# Chronic gestational hypoxia and endocannabinoid lipids in fetal sheep carotid artery

Pregnant ewes were kept at a high-altitude station (3800 m) for more than 100 days, so their fetuses developed under chronic hypoxia. Fetal carotid arteries from these pregnancies were compared with those from ewes kept near sea level. The tissues were measured on a targeted panel of endocannabinoids, N-acylethanolamines, monoacylglycerols and nitrated fatty acids.

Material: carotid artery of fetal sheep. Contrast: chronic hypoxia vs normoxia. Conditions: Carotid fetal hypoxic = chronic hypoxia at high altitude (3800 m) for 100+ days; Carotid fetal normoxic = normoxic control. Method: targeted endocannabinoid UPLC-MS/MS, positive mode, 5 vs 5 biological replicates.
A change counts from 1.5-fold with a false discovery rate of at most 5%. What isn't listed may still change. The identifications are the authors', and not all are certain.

Of 13 compounds compared, none was higher and 1 lower in “Carotid fetal hypoxic” than in “Carotid fetal normoxic”.

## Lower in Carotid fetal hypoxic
NAE 18:2	2.3x, 5/5 agree

Linoleoyl ethanolamide is lower in carotid arteries of hypoxic fetuses, by about 2.3-fold. It belongs to the N-acylethanolamines, a family made from membrane phospholipids and broken down by fatty acid amide hydrolase. A single lipid from a small panel gives limited insight into pathway-wide effects.